## Homo sapiens Acyl-coenzyme A synthetase ACSM1, mitochondrial (ACSM1)

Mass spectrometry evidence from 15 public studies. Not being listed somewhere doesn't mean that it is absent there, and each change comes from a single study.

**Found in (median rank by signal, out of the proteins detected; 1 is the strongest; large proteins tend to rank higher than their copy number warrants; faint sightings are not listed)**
- hepatic stellate cells; #1800 of 6400 (1 study)
- liver spheroids; #2000 of 5900 (1 study)
- hepatocytes; #2000 of 4300 (4 studies, 890 to 2500)
- liver; #2200 of 4900 (7 studies, 520 to 3600)
- hepatocyte spheroids; #2000 of 3700 (1 study)

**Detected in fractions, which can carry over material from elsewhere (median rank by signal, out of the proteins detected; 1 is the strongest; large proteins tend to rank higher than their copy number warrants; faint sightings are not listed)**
- HEK293T cells, mitochondria; #330 of 2900 (1 study)

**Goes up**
- liver tissue from patients with hepatocellular carcinoma | hepatocellular carcinoma tumor vs adjacent non-tumor tissue | 2× (n=124)
- fresh-frozen tumour tissue from patients with liver or bile duct cancers | hepatocellular carcinoma vs intrahepatic cholangiocarcinoma on normal liver | 9.7× (n=6)
- immune cell-depleted cell pellets (tumor, hepatocyte and stromal cells) from liver tissue of patients with hepatocellular carcinoma | hepatocellular carcinoma tumor vs adjacent non-tumorous liver | 1.9× (n=29)

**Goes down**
- formalin-fixed paraffin-embedded liver tissue from patients with hepatocellular carcinoma | lymphocyte-rich hepatocellular carcinoma vs adjacent normal tissue | 2.4× (n=13)
- RIPA-soluble protein fraction of human liver tissue | severe alcohol-related hepatitis vs healthy liver | 4.5× (n=11)
- RIPA-insoluble protein fraction of human liver tissue | severe alcohol-related hepatitis vs healthy liver | 2.3× (n=11)